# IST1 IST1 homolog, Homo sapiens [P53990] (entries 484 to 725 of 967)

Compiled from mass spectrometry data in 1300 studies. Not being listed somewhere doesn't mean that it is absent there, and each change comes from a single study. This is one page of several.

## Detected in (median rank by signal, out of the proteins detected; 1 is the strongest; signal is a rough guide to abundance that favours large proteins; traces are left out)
• SGBS preadipocytes [#1400 of 2600 (1 study)]
• pancreatic stroma [#1200 of 2000 (1 study)]
• pheochromocytoma cells [#1600 of 3600 (1 study)]
• CA1 region of hippocampus [#1900 of 5300 (1 study)]
• skin [#1600 of 3600 (8 studies, middle half 1400 to 1700)]
• bronchial epithelial cells (Homo sapiens with Severe acute respiratory syndrome-related coronavirus) [#2000 of 5400 (1 study)]
• HEK293 Flp-In cells [#2500 of 8400 (1 study)]
• mural thrombus [#1100 of 1700 (1 study)]
• premotor cortex [#1600 of 3700 (1 study)]
• NCI-H292 cells [#2100 of 6000 (1 study)]
• Huh-7 Lunet cells [#1400 of 2700 (1 study)]
• stem cell-derived islets [#1800 of 4700 (1 study)]
• paraganglioma [#1600 of 3500 (1 study)]
• tumor pericytes [#2000 of 5600 (1 study)]
• colorectal tumor [#1700 of 4000 (5 studies, 1300 to 2500)]
• RD cells (Homo sapiens with Enterovirus A71) [#1400 of 2600 (1 study)]
• thyroid gland [#1700 of 4000 (3 studies, 710 to 2300)]
• dermal fibroblasts [#2000 of 5300 (8 studies, middle half 1600 to 2400)]
• vertebra bone marrow [#2000 of 5400 (1 study)]
• right atrium [#2000 of 5200 (2 studies, 1800 to 2200)]
• SW1990 cells [#2300 of 7000 (1 study)]
• Flp-In T-REx 293 cells [#2500 of 8300 (1 study)]
• astrocytes [#1700 of 4000 (3 studies, 1600 to 2200)]
• NUGC-4 cells [#1300 of 2300 (1 study)]
• MIA PaCa-2 cells [#2000 of 5600 (10 studies, middle half 1800 to 2200)]
• MOLM-13 cells [#2100 of 5800 (3 studies, 790 to 2500)]
• carotid artery [#1300 of 2200 (1 study)]
• JHOC-5 cells [#2300 of 6900 (2 studies, 1800 to 2800)]
• cortical neurons [#1300 of 2200 (1 study)]
• dorsolateral prefrontal cortex [#1500 of 2800 (1 study)]
• olfactory bulb [#1500 of 3000 (2 studies, 1300 to 1700)]
• medulloblastoma [#2400 of 7700 (2 studies, 2100 to 2700)]
• HEK293 cells [#2200 of 6200 (42 studies, middle half 1700 to 2700)]
• craniopharyngioma [#1700 of 3600 (1 study)]
• A549 cells (Homo sapiens with Influenza B virus) [#2000 of 5300 (1 study)]
• HFFF2 cells (Homo sapiens with Human betaherpesvirus 5) [#2300 of 6800 (1 study)]
• Huh7 cells (Homo sapiens with Dengue virus) [#1200 of 1800 (1 study)]
• MD55A3 cells [#2400 of 7700 (1 study)]
• SD-1 cells [#2100 of 5700 (1 study)]
• LUHMES cells [#1900 of 4700 (2 studies, 1300 to 2500)]
• astrocytes (Homo sapiens with Severe acute respiratory syndrome coronavirus 2) [#2100 of 5600 (1 study)]
• A431/CCKBR cells [#1700 of 3500 (1 study)]
• MO3.13 cells [#1400 of 2600 (2 studies, 640 to 2200)]
• lymph node [#1300 of 2000 (1 study)]
• DAOY cells [#2200 of 5900 (2 studies, 1300 to 3100)]
• astrocytes (Homo sapiens with Human immunodeficiency virus 1 with Severe acute respiratory syndrome coronavirus 2) [#2100 of 5600 (1 study)]
• KG-1a cells [#2200 of 6000 (1 study)]
• DU145 cells [#2200 of 6200 (2 studies, 2200 to 2300)]
• surgical drain fluid [#1200 of 1700 (1 study)]
• hepatocyte-like cells [#1600 of 3300 (1 study)]
• iPSC-derived cardioids [#1900 of 4600 (1 study)]
• pelvis bone marrow [#2100 of 5500 (1 study)]
• A375 cells [#2200 of 6000 (12 studies, middle half 2000 to 2300)]
• luminal progenitor cells [#2200 of 5800 (1 study)]
• OCI-Ly1 cells [#2500 of 7900 (1 study)]
• Huh7 cells (Homo sapiens with MERS coronavirus) [#2400 of 6900 (1 study)]
• metastatic tumor [#1300 of 2100 (1 study)]
• SK-N-BE(2) cells (Homo sapiens with Human alphaherpesvirus 3) [#2100 of 5600 (1 study)]
• prostate cancer cells [#2600 of 8400 (2 studies, 1900 to 3300)]
• epidermis [#1500 of 2600 (1 study)]
• myoblasts (Homo sapiens with Zika virus) [#1600 of 3300 (1 study)]
• U-87 MG cells [#2100 of 5200 (4 studies, 1700 to 2500)]
• IGROV1 cells [#2100 of 5200 (1 study)]
• peripheral blood AML blasts [#2100 of 5500 (1 study)]
• HepaRG cells [#1300 of 2200 (2 studies, 1300 to 1400)]
• THP-1 cells (Homo sapiens with Semliki Forest virus) [#2000 of 4900 (1 study)]
• cerebellum [#1800 of 3700 (5 studies, 1200 to 2200)]
• Hs 578T cells [#2200 of 5600 (2 studies, 1800 to 2600)]
• motor cortex [#1600 of 3000 (1 study)]
• COR-L24 cells [#2700 of 8500 (1 study)]
• frontal lobe [#1600 of 3000 (1 study)]
• TIG-3 cells [#2400 of 6700 (1 study)]
• heart left ventricle [#2400 of 6800 (2 studies, 2300 to 2500)]
• iPSC-derived cardiomyocytes [#2000 of 4600 (8 studies, middle half 1300 to 2100)]
• U937 cells [#2200 of 5800 (5 studies, 1200 to 3100)]
• MDA-MB-231 cells [#2200 of 5300 (26 studies, middle half 1900 to 2700)]
• LM3 cells [#2100 of 5300 (1 study)]
• RPTEC/TERT1 cells [#1700 of 3300 (2 studies, 1500 to 1900)]
• SW48 cells [#1700 of 3400 (1 study)]
• glioma stem cells [#2500 of 7000 (1 study)]
• myocardium [#1600 of 2800 (1 study)]
• A673 cells [#2300 of 5900 (2 studies)]
• cardiac fibroblasts [#1700 of 3200 (2 studies, 1600 to 1800)]
• air-liquid interface bronchial epithelial cultures (Homo sapiens with Rhinovirus C) [#1300 of 1900 (1 study)]
• UPMD2 cells [#1700 of 3200 (1 study)]
• left atrium [#2200 of 5300 (1 study)]
• HFE145 cells [#1500 of 2400 (1 study)]
• HEL92.1.7 cells [#2300 of 5800 (1 study)]
• liver sinusoidal endothelial cells [#2500 of 6800 (1 study)]
• hepatic stellate cells [#2400 of 6400 (1 study)]
• epidermal keratinocytes [#1700 of 3400 (2 studies, 1700 to 1800)]
• DKFZ-BT66 cells [#2300 of 5700 (1 study)]
• Ewing sarcoma xenograft tumors (Homo sapiens with Mus musculus) [#2200 of 5600 (1 study)]
• medulloblastoma tumor [#2700 of 8300 (1 study)]
• 22Rv1 cells [#2200 of 5200 (7 studies, 960 to 3500)]
• OVCAR-3 cells [#2800 of 8700 (2 studies, 2300 to 3300)]
• endothelial cells [#2000 of 4300 (1 study)]
• nasal mucosa [#1900 of 4000 (1 study)]
• fibroblasts (Homo sapiens with Human betaherpesvirus 5) [#2500 of 6900 (1 study)]
• BeWo b30 cells [#1900 of 4000 (1 study)]
• brown adipocytes [#1700 of 3100 (1 study)]
• SNU-423 cells [#2500 of 6600 (1 study)]
• LS174T cells [#1800 of 3500 (1 study)]
• HEK293T cells [#2300 of 5600 (37 studies, middle half 1800 to 2700)]
• CFPAC-1 cells [#1400 of 2100 (1 study)]
• MDA-MB-468 cells [#2400 of 6200 (4 studies, 1700 to 2800)]
• heart [#2000 of 4200 (3 studies, 720 to 2900)]
• Hs 766T cells [#1400 of 2100 (1 study)]
• hCMEC/D3 cells [#2300 of 5500 (2 studies, 2200 to 2300)]
• SQ20B cells [#1700 of 3200 (1 study)]
• iPSC-derived cortical neurons [#2300 of 5500 (2 studies, 1600 to 2900)]
• EGI-1 cells [#2300 of 5800 (1 study)]
• parietal cortex [#1900 of 3700 (1 study)]
• pelvis [#2300 of 5400 (1 study)]
• RPE1 cells [#1900 of 3800 (4 studies, 1200 to 2500)]
• esophageal epithelium [#1500 of 2500 (1 study)]
• 143B cells [#2100 of 4500 (1 study)]
• HT-1080 cells [#2200 of 5000 (5 studies, 1100 to 2800)]
• AsPC-1 cells [#2300 of 5300 (2 studies, 1800 to 2700)]
• bone marrow mesenchymal stromal cells [#2200 of 4800 (2 studies, 2100 to 2200)]
• iPSC-derived astrocytes [#2600 of 6800 (4 studies, 1100 to 3900)]
• tumor interstitial fluid [#1500 of 2200 (1 study)]
• Ramos cells [#2100 of 4500 (5 studies, 960 to 3000)]
• MCF10A cells [#2400 of 6000 (8 studies, middle half 2000 to 2700)]
• cultured adipocytes [#2400 of 6000 (1 study)]
• LOUCY cells [#1900 of 3600 (1 study)]
• spleen [#1800 of 3200 (1 study)]
• valve interstitial cells [#2700 of 7600 (1 study)]
• HCT-15 cells [#2400 of 5900 (2 studies, 2300 to 2500)]
• fibroblasts (Homo sapiens with Murine respirovirus) [#2700 of 7300 (1 study)]
• alveolar type 2 epithelial cells [#1600 of 2600 (1 study)]
• mammary epithelial and breast cancer cell lines [#2100 of 4300 (1 study)]
• neuroblastoma cells [#2000 of 3800 (1 study)]
• primary hepatocytes [#2300 of 5400 (2 studies, 2200 to 2500)]
• temporal lobe [#2000 of 3800 (1 study)]
• Huh7 xenograft tumor (Homo sapiens with Mus musculus) [#2100 of 4400 (1 study)]
• brainstem [#2000 of 4000 (1 study)]
• HD-MB03 cells [#2100 of 4300 (2 studies, 1800 to 2400)]
• HFF-1 cells (Homo sapiens with Human betaherpesvirus 5) [#2300 of 5100 (1 study)]
• limbal epithelial stem cells [#2100 of 4100 (1 study)]
• SUP-T1 cells [#1800 of 3100 (1 study)]
• KM12 cells [#2400 of 5500 (2 studies, 1700 to 3000)]
• Flp-In 293 cells [#2800 of 7700 (1 study)]
• KURAMOCHI cells [#2300 of 5100 (1 study)]
• HSB-2 cells [#1900 of 3300 (1 study)]
• 451Lu cells [#2000 of 4000 (1 study)]
• prostate tumor orthograft (Homo sapiens with Mus musculus) [#1800 of 3100 (1 study)]
• VM-Cub-1 cells [#1600 of 2400 (1 study)]
• epithelium overlying fibroblastic foci [#1600 of 2500 (1 study)]
• hepatic progenitor cells [#1900 of 3400 (1 study)]
• trophectoderm stem cells [#1800 of 3000 (1 study)]
• RS4;11 cells [#2500 of 5800 (1 study)]
• OE33 cells [#2200 of 4600 (2 studies)]
• 92-1 cells [#1800 of 2900 (1 study)]
• A549 cells (Homo sapiens with Human adenovirus C serotype 5) [#2500 of 5600 (1 study)]
• C-28/I2 cells [#2000 of 3800 (1 study)]
• HGEK-16 gingival keratinocytes (Homo sapiens with Aggregatibacter actinomycetemcomitans) [#1900 of 3300 (1 study)]
• SK-BR-3 cells [#2500 of 5600 (3 studies, 2200 to 2600)]
• skeletal muscle myotubes [#2000 of 3600 (1 study)]
• occipital cortex [#2100 of 3800 (1 study)]
• H226 cells [#1900 of 3100 (1 study)]
• PEO1 cells [#2600 of 6300 (1 study)]
• left ventricle [#2400 of 5000 (5 studies, 1500 to 2600)]
• PLB-985 cells [#2600 of 5900 (1 study)]
• MelJuSo cells [#2700 of 6700 (1 study)]
• thrombus [#1600 of 2300 (1 study)]
• H4 neuroglioma cells [#2000 of 3500 (1 study)]
• iPSC-derived myoblasts [#2500 of 5700 (1 study)]
• MFM223 and MDA-MB-231 cells [#2800 of 6900 (1 study)]
• CHLA-266 cells [#1800 of 2700 (1 study)]
• OCI-AML5 cells [#2600 of 5900 (1 study)]
• RC-K8 cells [#3000 of 7800 (1 study)]
• hepatocytes [#2200 of 4100 (5 studies, 1700 to 3200)]
• induced hepatocytes [#2600 of 5900 (1 study)]
• meninges [#1700 of 2400 (1 study)]
• patient-derived glioblastoma cells [#2200 of 4100 (1 study)]
• KYSE-270 cells [#3100 of 8300 (1 study)]
• hepatocyte spheroids [#2000 of 3400 (2 studies, 1900 to 2100)]
• SIG-M5 cells [#2600 of 5800 (1 study)]
• NB4 cells [#2700 of 6000 (1 study)]
• small airway [#1800 of 2600 (1 study)]
• GAMG cells [#2900 of 7000 (2 studies, 2700 to 3000)]
• ML-2 cells [#2600 of 5800 (1 study)]
• NCI-H929 cells [#3200 of 8500 (1 study)]
• soleus muscle [#2400 of 4700 (2 studies, 1200 to 3600)]
• lung adenocarcinoma cells [#2900 of 7100 (2 studies, 2100 to 3700)]
• skeletal muscle [#2000 of 3200 (5 studies, 1200 to 2400)]
• dental pulp stem cells [#2300 of 4400 (1 study)]
• N/TERT keratinocytes [#2400 of 4700 (1 study)]
• NCI-H1650 cells [#2000 of 3300 (1 study)]
• HGEK-16 gingival keratinocytes (Homo sapiens with Aggregatibacter aphrophilus) [#2000 of 3300 (1 study)]
• PL-21 cells [#2700 of 5700 (1 study)]
• peripheral blood leukocytes [#2300 of 4100 (1 study)]
• SU.86.86 cells [#3200 of 7900 (1 study)]
• glioblastoma stem cells [#2100 of 3400 (1 study)]
• 1BR3-hTERT cells [#3100 of 7400 (1 study)]
• KGN cells [#2400 of 4600 (2 studies, 1800 to 3000)]
• iPSC-derived endothelial cells [#2900 of 6700 (1 study)]
• 3D bone model [#2100 of 3300 (1 study)]
• meibomian gland carcinoma cells [#2200 of 3800 (1 study)]
• Expi293F cells [#2100 of 3400 (1 study)]
• ME-1 cells [#2700 of 5800 (1 study)]
• ACHN cells [#2100 of 3400 (1 study)]
• Tig120 fibroblasts [#2100 of 3500 (1 study)]
• NCI-H660 cells [#3500 of 9500 (1 study)]
• foreskin fibroblasts [#2000 of 3000 (3 studies, 1500 to 3500)]
• Purkinje cells [#2100 of 3400 (1 study)]
• HGEK-16 gingival keratinocytes (Homo sapiens with Aggregatibacter aphrophilus with Aggregatibacter actinomycetemcomitans) [#2100 of 3300 (1 study)]
• H1975 cells [#2000 of 3000 (1 study)]
• ileum [#2200 of 3500 (1 study)]
• SKM-1 cells [#2800 of 6000 (1 study)]
• HGEK-16 gingival keratinocytes [#2000 of 3100 (1 study)]
• H4 cells [#2600 of 5100 (1 study)]
• cardiac microtissue [#2100 of 3300 (1 study)]
• N/TERT-1 keratinocytes [#3100 of 6900 (1 study)]
• KG-1 cells [#2900 of 6000 (1 study)]
• cultured breast cell line [#3100 of 6900 (1 study)]
• HFF-1 cells [#2700 of 5400 (3 studies, 2000 to 3300)]
• Hep3B2.1-7 cells [#3100 of 6600 (1 study)]
• LM2 cells [#3300 of 7400 (1 study)]
• oral squamous cell carcinoma [#2600 of 4600 (1 study)]
• OCI-AML2 cells [#3000 of 6100 (1 study)]
• CHME3 cells [#2400 of 3800 (1 study)]
• OCI-AML3 cells [#2800 of 5100 (2 studies, 2400 to 3100)]
• olfactory mucosa [#2300 of 3300 (1 study)]
• HSMM-C3 cells [#2500 of 4100 (1 study)]
• acute myeloid leukemia cells [#2700 of 4300 (1 study)]
• HMC3 cells [#3700 of 8100 (2 studies, 3400 to 4000)]
• diffuse intrinsic pontine glioma cells [#2600 of 4100 (1 study)]
• HCCLM3 cells [#3200 of 5800 (1 study)]
• UT-7 cells [#3200 of 5900 (1 study)]
• urothelial tumoroids [#2600 of 3800 (1 study)]
• CuFi-5 cells [#2500 of 3700 (1 study)]
• skull bone marrow [#2800 of 4300 (1 study)]
• Mono-Mac-6 cells [#3300 of 6000 (1 study)]
• bone marrow stromal stem cells [#2600 of 3700 (1 study)]
• MDA-MB-231-LM2 cells [#3200 of 5600 (1 study)]
• NIH:OVCAR-3 cells [#3000 of 4900 (1 study)]
• OVSAHO cells [#3000 of 5000 (1 study)]
• RH36 cells [#2800 of 4300 (1 study)]
• D283 Med cells [#4200 of 9600 (1 study)]
• MM6 cells [#3400 of 5900 (1 study)]